**DDOST – Dolichyl-diphosphooligosaccharide--protein glycosyltransferase 48 kDa subunit, Chlorocebus sabaeus [A0A0D9S8C1]**

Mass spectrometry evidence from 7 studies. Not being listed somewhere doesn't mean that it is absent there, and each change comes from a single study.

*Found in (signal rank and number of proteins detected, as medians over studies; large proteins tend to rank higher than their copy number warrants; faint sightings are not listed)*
COS-7 cells	rank 280 of 7900 (1 study)
Vero E6 cells (Chlorocebus sabaeus with Severe acute respiratory syndrome coronavirus 2)	rank 380 of 2000 (6 studies, 220 to 3000)
Vero E6 cells	rank 3200 of 6100 (1 study)